Title: PI(4,5)P2 molecular species in cultured embryonic mouse brain hemispheres

Brain hemispheres from embryonic day 12.5 mice were cultured for 24 hours in DMSO vehicle, as controls for treatment with a PIPKIγ inhibitor. PI(4,5)P2, a minor membrane phosphoinositide made from PI4P by PI4P 5-kinases, was methylated and measured by supercritical fluid chromatography with targeted tandem mass spectrometry. In the embryonic brain, PIPKIγ is the main isoform of this kinase.

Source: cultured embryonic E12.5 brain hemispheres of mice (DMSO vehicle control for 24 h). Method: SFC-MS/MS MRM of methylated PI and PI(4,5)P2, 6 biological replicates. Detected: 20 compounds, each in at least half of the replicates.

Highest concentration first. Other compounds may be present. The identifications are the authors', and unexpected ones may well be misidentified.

rank	compound
1	PIP2 38:4
2	PIP2 38:3
3	PIP2 36:2
4	PIP2 38:5
5	PIP2 38:2
6	PIP2 36:4
7	PIP2 36:3
8	PIP2 34:1
9	PIP2 36:1
10	PIP2 34:2
11	PIP2 40:4
12	PIP2 40:5
13	PIP2 32:1
14	PIP2 40:6
15	PIP2 40:3
16	PIP2 38:6
17	PIP2 36:5
18	PIP2 32:2
19	PIP2 32:0
20	PIP2 40:7

PI(4,5)P2 38:4, typically stearoyl-arachidonoyl, is the leading species, followed by 38:3 and then 36:2 and 38:5. Species with 40-carbon acyl sums are minor. Acyl chains are reported only as summed compositions.